== PC 16:1_13:0 ==

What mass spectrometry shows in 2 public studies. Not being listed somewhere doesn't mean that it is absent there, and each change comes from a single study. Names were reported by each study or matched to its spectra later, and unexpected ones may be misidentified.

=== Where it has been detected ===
superior frontal grey matter (Homo sapiens) [1 study]
superior frontal white matter (Homo sapiens) [1 study]
superior parietal grey matter (Homo sapiens) [1 study]
superior parietal white matter (Homo sapiens) [1 study]
A375 cells (Homo sapiens) [1 study]